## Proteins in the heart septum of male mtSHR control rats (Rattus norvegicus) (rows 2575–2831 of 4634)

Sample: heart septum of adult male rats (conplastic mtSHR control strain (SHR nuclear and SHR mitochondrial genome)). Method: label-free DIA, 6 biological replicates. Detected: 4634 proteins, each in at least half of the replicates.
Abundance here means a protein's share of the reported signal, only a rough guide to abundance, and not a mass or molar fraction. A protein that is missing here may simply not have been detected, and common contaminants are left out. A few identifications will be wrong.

symbol	name	abundance (ppm)	found_in
Ate1	Arginyl-tRNA--protein transferase 1	10	6/6
Scpep1	Retinoid-inducible serine carboxypeptidase	10	6/6
Babam1	BRISC and BRCA1-A complex member 1	10	6/6
Sgpl1	Sphingosine-1-phosphate lyase 1	10	6/6
Metap2	Methionine aminopeptidase 2	10	6/6
Fbxo7	F-box only protein 7	10	6/6
Fblim1	Filamin binding LIM protein 1	10	6/6
Mpp7	MAGUK p55 subfamily member 7	10	6/6
Prkacb	cAMP-dependent protein kinase catalytic subunit beta	10	6/6
Celf1	CUGBP Elav-like family member 1	10	6/6
Gnai3	Guanine nucleotide-binding protein G(i) subunit alpha-3	10	6/6
Rabif	Guanine nucleotide exchange factor MSS4	10	6/6
Dnajc13	DnaJ heat shock protein family (Hsp40) member C13	10	6/6
Gtpbp1	GTP-binding protein 1	10	6/6
Pros1	Vitamin K-dependent protein S	10	6/6
Tubb1	Tubulin beta chain	10	6/6
Cd38	ADP-ribosyl cyclase/cyclic ADP-ribose hydrolase 1	10	6/6
Ppfibp1	PPFIA binding protein 1	10	6/6
Slc25a19	Mitochondrial thiamine pyrophosphate carrier	10	6/6
Vps13d	Vacuolar protein sorting 13 homolog D	10	6/6
Scn7a	Sodium channel protein type 7 subunit alpha	10	6/6
Eif2ak2	Interferon-induced, double-stranded RNA-activated protein kinase	10	6/6
Oga	Protein O-GlcNAcase	10	6/6
Trim28	Transcription intermediary factor 1-beta	10	6/6
Araf	Serine/threonine-protein kinase A-Raf	10	6/6
P02761	Major urinary protein	10	6/6
Copg2	Coatomer subunit gamma-2	10	6/6
Pbdc1	Polysaccharide biosynthesis domain containing 1	10	6/6
Gga1	Golgi associated, gamma adaptin ear containing, ARF binding protein 1	10	6/6
Rufy3	Protein RUFY3	10	6/6
Dmtn	Dematin actin binding protein	10	6/6
Acbd6	Acyl-CoA-binding domain-containing protein 6	10	6/6
Wfs1	Wolframin ER transmembrane glycoprotein	10	6/6
Hscb	HscB mitochondrial iron-sulfur cluster co-chaperone	10	6/6
Cd151	CD151 antigen	10	6/6
G6pdx	Glucose-6-phosphate 1-dehydrogenase	9.9	6/6
Commd7	COMM domain containing 7	9.9	6/6
Hsdl1	Inactive hydroxysteroid dehydrogenase-like protein 1	9.9	6/6
Nrp1	Neuropilin-1	9.9	6/6
Adam10	Disintegrin and metalloproteinase domain-containing protein 10	9.9	6/6
Glrx2	Glutaredoxin-2, mitochondrial	9.9	6/6
Scn5a	Sodium channel protein type 5 subunit alpha	9.9	6/6
Qng1	Queuosine 5'-phosphate N-glycosylase/hydrolase	9.9	6/6
Atp6v1d	V-type proton ATPase subunit D	9.9	6/6
Pptc7	Protein phosphatase	9.9	6/6
Cacnb2	Voltage-dependent L-type calcium channel subunit beta-2	9.9	6/6
Entpd1	Ectonucleoside triphosphate diphosphohydrolase 1	9.9	6/6
Mx2	Interferon-induced GTP-binding protein Mx2	9.9	6/6
Top2b	DNA topoisomerase 2	9.8	6/6
Zyx	Zyxin	9.8	6/6
ENSRNOG00000063707	Ig-like domain-containing protein	9.8	6/6
Lyrm1	LYR motif-containing protein 1	9.8	6/6
Chchd10	Coiled-coil-helix-coiled-coil-helix domain containing 10	9.8	6/6
Hddc3	Guanosine-3',5'-bis(diphosphate) 3'-pyrophosphohydrolase MESH1	9.8	6/6
Sec23ip	SEC23 interacting protein	9.8	6/6
Akr1c1	Aldo-keto reductase family 1, member C1	9.8	6/6
Kif1b	Kinesin-like protein KIF1B	9.8	6/6
Nudt9	ADP-ribose pyrophosphatase, mitochondrial	9.8	6/6
Hmox1	Heme oxygenase 1	9.7	6/6
Mrps10	Small ribosomal subunit protein uS10m	9.7	6/6
Sdhaf2	Succinate dehydrogenase assembly factor 2, mitochondrial	9.7	6/6
Ppme1	Protein phosphatase methylesterase 1	9.7	6/6
Prepl	Prolyl endopeptidase-like	9.7	6/6
Cpsf6	Cleavage and polyadenylation specificity factor subunit 6	9.7	6/6
Rnf181	E3 ubiquitin-protein ligase RNF181	9.7	6/6
Ptma	Prothymosin alpha	9.7	6/6
C19h1orf198	Similar to RIKEN cDNA 2310022B05	9.7	6/6
Tppp3	Tubulin polymerization-promoting protein family member 3	9.7	6/6
Nfix	Nuclear factor 1	9.7	6/6
Scamp1	Secretory carrier-associated membrane protein 1	9.7	6/6
Nisch	Nischarin	9.7	6/6
Rrm1	Ribonucleoside-diphosphate reductase	9.7	6/6
Dnajc7	DnaJ heat shock protein family (Hsp40) member C7	9.7	6/6
Fbxw5	F-box/WD repeat-containing protein 5	9.6	6/6
Crybg3	Crystallin beta-gamma domain containing 3	9.6	6/6
LOC102555814	Similar to human chromosome 4 open reading frame 54	9.6	6/6
Agpat3	1-acylglycerol-3-phosphate O-acyltransferase 3	9.6	6/6
Pi4ka	Phosphatidylinositol 4-kinase alpha	9.6	6/6
Tjp2	Tight junction protein 2	9.6	6/6
Mcu	Calcium uniporter protein	9.6	6/6
Srp72	Signal recognition particle subunit SRP72	9.6	6/6
Sae1	SUMO-activating enzyme subunit 1	9.6	6/6
Arih1	RBR-type E3 ubiquitin transferase	9.6	6/6
Cbr3	Carbonyl reductase [NADPH] 3	9.6	6/6
Cyria	CYFIP-related Rac1 interactor A	9.6	6/6
Lgals3bp	Galectin-3-binding protein	9.6	6/6
Bles03	UPF0696 protein C11orf68 homolog	9.5	6/6
Sik3	non-specific serine/threonine protein kinase	9.5	6/6
Snx1	Sorting nexin-1	9.5	6/6
Tatdn1	Deoxyribonuclease TATDN1	9.5	6/6
Snx2	Sorting nexin-2	9.5	6/6
Hs1bp3	HCLS1 binding protein 3	9.5	6/6
Ablim3	Actin binding LIM protein family, member 3	9.5	6/6
Sf3a1	Splicing factor 3a, subunit 1	9.5	6/6
Slc25a34	Solute carrier family 25 member 34	9.4	6/6
Renbp	N-acylglucosamine 2-epimerase	9.4	6/6
Abcc9	ATP-binding cassette sub-family C member 9	9.4	6/6
Dcaf11	DDB1- and CUL4-associated factor 11	9.4	6/6
Ablim2	Actin-binding LIM protein 2	9.4	6/6
Mrpl54	Large ribosomal subunit protein mL54	9.4	6/6
Kif1c	Kinesin-like protein KIF1C	9.4	6/6
Emc3	ER membrane protein complex subunit 3	9.4	6/6
Abcd1	ATP-binding cassette sub-family D member 1	9.4	6/6
Kank3	KN motif and ankyrin repeat domains 3	9.4	6/6
Ctps1	CTP synthase	9.4	6/6
Slc25a1	Tricarboxylate transport protein, mitochondrial	9.4	6/6
Syne1	Spectrin repeat containing, nuclear envelope 1	9.4	6/6
Dnajb11	DnaJ homolog subfamily B member 11	9.3	6/6
Eif1ax	Eukaryotic translation initiation factor 4C	9.3	6/6
Nme3	Nucleoside diphosphate kinase	9.3	6/6
Sf3b3	Splicing factor 3B subunit 3	9.3	6/6
Sp100	SP100 nuclear antigen	9.3	6/6
Snx17	Sorting nexin-17	9.3	6/6
Sf3a3	Splicing factor 3a, subunit 3	9.3	6/6
Inppl1	Phosphatidylinositol 3,4,5-trisphosphate 5-phosphatase 2	9.3	6/6
Nop56	Nucleolar protein 56	9.3	6/6
Pcmtd1	Protein-L-isoaspartate O-methyltransferase domain-containing protein 1	9.3	6/6
Abhd12	Lysophosphatidylserine lipase ABHD12	9.3	6/6
Klc2	Kinesin light chain	9.3	6/6
Esam	Endothelial cell-selective adhesion molecule	9.3	6/6
Cdc42bpb	Serine/threonine-protein kinase MRCK beta	9.3	6/6
Pcbp3	Poly(rC) binding protein 3	9.2	6/6
Thtpa	Thiamine-triphosphatase	9.2	6/6
Tamm41	Phosphatidate cytidylyltransferase, mitochondrial	9.2	6/6
Pcyox1l	Pcyox1l protein	9.2	6/6
Rbfa	Ribosome binding factor A	9.2	6/6
Rangap1	RAN GTPase activating protein 1	9.2	6/6
Rap2b	Ras-related protein Rap-2b	9.2	6/6
Vwf	von Willebrand factor	9.2	6/6
Abcc4	ATP-binding cassette subfamily C member 4	9.2	6/6
Rela	RELA proto-oncogene, NF-kB subunit	9.2	6/6
Dhx15	RNA helicase	9.2	6/6
Mtmr2	Myotubularin-related protein 2	9.1	6/6
Hycc1	Family with sequence similarity 126, member A	9.1	6/6
Lactb	Lactamase, beta	9.1	6/6
Gadd45gip1	Large ribosomal subunit protein mL64	9.1	6/6
Zc3h15	Zinc finger CCCH domain-containing protein 15	9.1	6/6
Macf1	Microtubule-actin cross-linking factor 1	9.1	6/6
Efr3a	EFR3 homolog A	9.1	6/6
Hspa12a	Heat shock protein family A (Hsp70) member 12A	9.1	6/6
Mrpl28	Large ribosomal subunit protein bL28m	9.1	6/6
Selenoo	Selenoprotein O	9.1	6/6
ENSRNOG00000063340	Ig-like domain-containing protein	9.1	6/6
Pam	Peptidylglycine alpha-amidating monooxygenase	9.1	6/6
Atp6v1c1	V-type proton ATPase subunit C 1	9	6/6
Ly6c	Ly6-C antigen	9	6/6
Lrp1	Prolow-density lipoprotein receptor-related protein 1	9	6/6
Hm13	Histocompatibility minor 13	9	6/6
Slc25a21	Mitochondrial 2-oxodicarboxylate carrier	9	6/6
Gtpbp6	GTP binding protein 6 (putative)	9	6/6
Mul1	RING-type E3 ubiquitin transferase	9	6/6
Ctsa	Carboxypeptidase	9	6/6
Emb	Embigin	9	6/6
Ppox	Amine oxidase	9	6/6
Ccdc90b	Coiled-coil domain-containing protein 90B, mitochondrial	9	6/6
Ermp1	Endoplasmic reticulum metallopeptidase 1	8.9	6/6
Arhgap18	Rho GTPase activating protein 18	8.9	6/6
Fnta	Protein farnesyltransferase/geranylgeranyltransferase type-1 subunit alpha	8.9	6/6
Xpo7	Exportin 7	8.9	6/6
Ruvbl1	RuvB-like 1	8.9	6/6
Antkmt	Adenine nucleotide translocase lysine methyltransferase	8.9	6/6
Myg1	MYG1 exonuclease	8.9	6/6
Tprg1l	Tumor protein p63-regulated gene 1-like protein	8.9	6/6
Col3a1	Collagen alpha-1(III) chain	8.9	6/6
Mrps12	Mitochondrial ribosomal protein S12	8.9	6/6
Nudcd3	NudC domain containing 3	8.9	6/6
Golga3	Golgin A3	8.8	6/6
Rnf14	RBR-type E3 ubiquitin transferase	8.8	6/6
Dnajc30	DnaJ (Hsp40) homolog, subfamily C, member 30	8.8	6/6
Ubr1	E3 ubiquitin-protein ligase	8.8	6/6
Cirbp	Cold-inducible RNA-binding protein	8.8	6/6
Rps24	Small ribosomal subunit protein eS24	8.8	6/6
Lrrc20	Leucine rich repeat containing 20	8.8	6/6
Crppa	D-ribitol-5-phosphate cytidylyltransferase	8.7	6/6
Col4a6	Collagen type IV alpha 6 chain	8.7	6/6
Dctn5	Dynactin subunit 5	8.7	6/6
Dst	Dystonin	8.7	6/6
Pip4k2b	Phosphatidylinositol 5-phosphate 4-kinase type-2 beta	8.7	6/6
Rrm2b	Ribonucleotide reductase regulatory TP53 inducible subunit M2B	8.7	6/6
Elp2	Elongator complex protein 2	8.7	6/6
Pabpn1	Poly(A) binding protein, nuclear 1	8.7	6/6
Mrpl14	Large ribosomal subunit protein uL14m	8.7	6/6
Akr7a3	Aldo-keto reductase family 7 member A3	8.7	6/6
Lsm1	U6 snRNA-associated Sm-like protein LSm1	8.7	6/6
Srp54	Signal recognition particle subunit SRP54	8.7	6/6
Cxadr	Coxsackievirus and adenovirus receptor homolog	8.7	6/6
Gstt3	glutathione transferase	8.7	6/6
Tcp11l2	T-complex protein 11-like protein 2	8.6	6/6
Ccar2	Cell cycle and apoptosis regulator 2	8.6	6/6
Rrad	GTP-binding protein RAD	8.6	6/6
Golgb1	Golgin B1	8.6	6/6
CEFIP	Cardiac-enriched FHL2-interacting protein	8.6	6/6
Csrp2	Cysteine and glycine-rich protein 2	8.6	5/6
Ccdc22	Coiled-coil domain-containing protein 22	8.6	6/6
Faf2	FAS-associated factor 2	8.6	6/6
Parp1	Poly [ADP-ribose] polymerase 1	8.5	6/6
Lbr	Delta(14)-sterol reductase LBR	8.5	6/6
Gphn	Gephyrin	8.5	6/6
Tubb2b	Tubulin beta-2B chain	8.5	6/6
Smarca5	SWI/SNF related, matrix associated, actin dependent regulator of chromatin, subfamily a, member 5	8.5	6/6
G6pc3	Glucose-6-phosphatase 3	8.5	6/6
Eftud2	116 kDa U5 small nuclear ribonucleoprotein component	8.5	6/6
Smarcc1	SWI/SNF related, matrix associated, actin dependent regulator of chromatin, subfamily c, member 1	8.5	6/6
ENSRNOG00000067551	Ig-like domain-containing protein	8.5	6/6
Gnl1	Guanine nucleotide-binding protein-like 1	8.5	6/6
Timmdc1	Complex I assembly factor TIMMDC1, mitochondrial	8.5	6/6
Uba2	SUMO-activating enzyme subunit 2	8.5	6/6
Gnb4	Guanine nucleotide-binding protein subunit beta-4	8.5	6/6
Stat5b	Signal transducer and activator of transcription 5B	8.4	6/6
Gnaq	Guanine nucleotide-binding protein G(q) subunit alpha	8.4	6/6
Mterf2	Transcription termination factor 2, mitochondrial	8.4	6/6
Apom	Apolipoprotein M	8.4	6/6
Lyz1	Lysozyme C-1	8.4	5/6
Nubpl	Nucleotide binding protein-like	8.4	6/6
Wnk1	Serine/threonine-protein kinase WNK1	8.4	6/6
Rab3gap2	Rab3 GTPase-activating protein non-catalytic subunit	8.4	6/6
Cog5	Conserved oligomeric Golgi complex subunit 5	8.4	6/6
Galk1	Galactokinase 1	8.3	6/6
Selenop	Selenoprotein P	8.3	6/6
Cmpk2	Cytidine/uridine monophosphate kinase 2	8.3	6/6
Psmg1	Proteasome assembly chaperone 1	8.3	6/6
Usp7	Ubiquitin carboxyl-terminal hydrolase 7	8.3	6/6
Ccdc43	Coiled-coil domain-containing protein 43	8.3	6/6
Sec16a	Protein transport protein sec16	8.3	6/6
Agfg2	ArfGAP with FG repeats 2	8.3	6/6
Cnp	2',3'-cyclic-nucleotide 3'-phosphodiesterase	8.3	6/6
Srrm2	Serine/arginine repetitive matrix 2	8.3	6/6
Tnks1bp1	Tankyrase 1 binding protein 1	8.3	6/6
L3hypdh	trans-L-3-hydroxyproline dehydratase	8.3	6/6
Rcc1l	RCC1 like	8.3	6/6
Gaa	Lysosomal alpha-glucosidase	8.3	6/6
L1cam	Neural cell adhesion molecule L1	8.3	6/6
Dkc1	H/ACA ribonucleoprotein complex subunit DKC1	8.3	6/6
Strn4	Striatin 4	8.2	6/6
Nck1	Cytoplasmic protein	8.2	6/6
Adi1	Acireductone dioxygenase	8.2	6/6
Myo1d	Unconventional myosin-Id	8.2	6/6
Asl	Argininosuccinate lyase	8.2	6/6
Atg4b	Cysteine protease ATG4B	8.2	5/6
Nos3	Nitric oxide synthase 3	8.2	6/6
ENSRNOG00000065690	Ig-like domain-containing protein	8.2	6/6
Skic8	Superkiller complex protein 8	8.2	6/6
Cd44	CD44 antigen	8.2	6/6
Nup93	Nuclear pore complex protein Nup93	8.1	6/6
Dnajc28	DnaJ heat shock protein family (Hsp40) member C28	8.1	6/6
Eif2b3	Translation initiation factor eIF2B subunit gamma	8.1	6/6
Tuba1c	Tubulin alpha-1C chain	8.1	6/6
Otulin	ubiquitinyl hydrolase 1	8.1	6/6
Tmub1	Transmembrane and ubiquitin-like domain-containing protein 1	8.1	6/6
Wdr26	WD repeat-containing protein 26	8.1	6/6
Skic3	Tetratricopeptide repeat domain 37	8.1	6/6
Gstm4	Glutathione S-transferase Mu 4	8.1	6/6
Sncg	Gamma-synuclein	8.1	6/6
Npc2	NPC intracellular cholesterol transporter 2	8.1	6/6
Plxnb2	Plexin B2	8.1	6/6
Shmt1	Serine hydroxymethyltransferase	8	6/6
Ilf3	Interleukin enhancer-binding factor 3	8	6/6